Serum metabolites of streptozotocin-treated versus vehicle-treated male mice (Mus musculus) at 4 weeks of age

Male mice received streptozotocin, which destroys pancreatic beta cells and causes insulin deficiency, or vehicle at 15 days of age. This is the start of the STAM model of steatohepatitis and liver cancer. At 4 weeks of age all mice were moved to a high-fat diet, so at this time point the two groups differ essentially by streptozotocin treatment. Serum was collected at ZT8 by cardiac puncture.

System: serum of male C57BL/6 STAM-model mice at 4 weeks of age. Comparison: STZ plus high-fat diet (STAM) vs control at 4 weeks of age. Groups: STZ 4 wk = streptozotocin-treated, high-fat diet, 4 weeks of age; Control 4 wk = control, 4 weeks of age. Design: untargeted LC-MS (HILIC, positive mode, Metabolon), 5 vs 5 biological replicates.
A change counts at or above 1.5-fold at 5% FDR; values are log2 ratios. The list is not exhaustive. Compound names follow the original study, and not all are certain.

Of 634 compounds compared, 47 were higher and 27 lower in “STZ 4 wk” than in “Control 4 wk”.

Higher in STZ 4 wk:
Molecule,Log2 fold change,Consistent replicates
4-Vinylguaiacol sulfate,+2.0,5/5
4-Vinylphenol sulfate,+1.8,5/5
Octadecadienedioic acid (tentative),+1.6,5/5
"2,6-Dihydroxybenzoic acid",+1.4,5/5
PE 18:2_18:2 (tentative),+1.4,5/5
alpha-Ketoglutaramate (tentative),+1.4,5/5
Gluconic acid,+1.3,5/5
Fructosyllysine,+1.2,5/5
4-Guanidinobutanoic acid,+1.2,5/5
Suberic acid,+1.1,5/5
Sebacic acid,+1.1,5/5
Picolinic acid,+1.1,5/5
Octadecenedioic acid,+1.1,5/5
Sarcosine,+1.0,5/5
CAR 18:1;DC (tentative),+1.0,5/5
Fructose,+1.0,5/5
PC 18:2/18:3 (tentative),+1.0,5/5
CAR 18:3 (tentative),+0.9,5/5
N6-Carboxymethyllysine,+0.9,5/5
CAR 18:2 (tentative),+0.8,5/5
Cer 18:0;O3/16:0,+0.8,5/5
N-Acetyltryptophan,+0.8,5/5
N-Acetylasparagine,+0.8,5/5
N-Acetylleucine,+0.8,5/5
CAR 20:3 (tentative),+0.8,5/5
Glucose,+0.8,5/5
Indolelactic acid,+0.8,5/5
Mannitol or Sorbitol,+0.7,5/5
CAR 5:0,+0.7,5/5
PE 18:0/18:2 (tentative),+0.7,5/5
Lyxonic acid,+0.7,5/5
Phenyllactic acid,+0.7,5/5
PC 18:2/18:2,+0.7,5/5
Eicosanedioic acid,+0.7,5/5
N-Acetylcitrulline,+0.7,5/5
Octadecanedioic acid,+0.7,5/5
Indole-3-carboxaldehyde,+0.7,5/5
Indoleacetic acid,+0.6,5/5
Dodecanedioic acid,+0.6,5/5
CAR 20:2 (tentative),+0.6,5/5
Cholesterol sulfate,+0.6,5/5
3-Hydroxy-3-methylglutaric acid,+0.6,5/5
Thiamine,+0.6,5/5
Arabonic acid or Xylonic acid,+0.6,5/5
CAR 17:0 (tentative),+0.6,5/5
3-Methylglutaconic acid,+0.6,5/5
N-Acetyltaurine,+0.6,5/5

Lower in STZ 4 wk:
Molecule,Log2 fold change,Consistent replicates
Adenosine,-4.5,5/5
"1,5-Anhydroglucitol",-4.2,5/5
2-Amino-p-cresol sulfate,-3.6,5/5
Guanosine,-2.2,5/5
HexCer 16:1;O2/24:1 or HexCer 18:1;O2/22:1 (tentative),-2.1,5/5
Phenylacetylglycine,-2.0,5/5
Phenylacetyltaurine,-1.9,5/5
Nicotinamide N-oxide,-1.6,5/5
4-Hydroxyphenylacetic acid sulfate,-1.5,5/5
MG 16:1 (tentative),-1.5,5/5
SM 18:1;O2/22:1 or SM 18:2;O2/22:0 or SM 16:1;O2/24:1 (tentative),-1.0,5/5
Oxalic acid,-1.0,5/5
SM 18:1;O2/22:0 (tentative),-1.0,5/5
Pimeloylcarnitine or 3-Methyladipoylcarnitine,-0.9,5/5
SM 38:2;O2 (tentative),-0.9,5/5
DG 18:1_18:1 (tentative),-0.9,5/5
LPC 16:1 (tentative),-0.8,5/5
trans-4-Hydroxyproline,-0.8,5/5
5-Methylthioribose (tentative),-0.8,5/5
SM 40:3;O2 (tentative),-0.8,5/5
MG 18:1,-0.7,5/5
Citronellic acid,-0.7,5/5
Gulonic acid (tentative),-0.7,5/5
LPC 20:4 (tentative),-0.7,5/5
LPC 16:0 (tentative),-0.6,5/5
SM 39:1;O2 (tentative),-0.6,5/5
gamma-Glutamyllysine,-0.6,5/5

Markers of high blood sugar are prominent. 1,5-Anhydroglucitol is strongly reduced, while glucose, fructose, sorbitol or mannitol, gluconic acid and the glycation products fructosyllysine and N6-carboxymethyllysine are raised. Lower adenosine and guanosine may partly reflect differences in blood handling rather than metabolism.